**SMPD2 (Sphingomyelin phosphodiesterase 2) in Sus scrofa [F1RSY4]**

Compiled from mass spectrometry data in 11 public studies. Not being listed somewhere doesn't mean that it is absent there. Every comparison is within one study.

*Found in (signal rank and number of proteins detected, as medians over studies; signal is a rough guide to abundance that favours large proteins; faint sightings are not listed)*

- jejunum: rank 1200 of 3500 (1 study)
- pancreatic ductal organoids: rank 2000 of 8300 (1 study)
- proximal colon: rank 1900 of 3500 (1 study)
- kidney: rank 1900 of 3300 (1 study)
- granulosa cells: rank 2100 of 3700 (2 studies, 1600 to 2600)
- lung: rank 2800 of 6100 (1 study)
- distal colon: rank 2100 of 3200 (1 study)
- lung: rank 2500 of 4600 (1 study)
- liver: rank 2900 of 5600 (1 study)
- pancreas: rank 3600 of 6500 (2 studies, 3300 to 3900)
- anterior pituitary cells: rank 3800 of 6400 (1 study)